== Putative hydrolase (PA14_06460), Pseudomonas aeruginosa ==

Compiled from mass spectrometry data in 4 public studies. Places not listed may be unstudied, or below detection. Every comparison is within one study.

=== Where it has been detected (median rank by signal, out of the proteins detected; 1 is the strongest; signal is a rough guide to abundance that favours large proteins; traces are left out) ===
- pellicle biofilm: rank 1100 of 1800 (1 study)
- cultured cells: rank 1500 of 2800 (3 studies, 1300 to 2600)

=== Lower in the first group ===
- nutrient-replete growth vs 48 h nitrogen starvation, in Pseudomonas aeruginosa UCBPP-PA14 cells in MOPS minimal medium: 3.2-fold (n=4)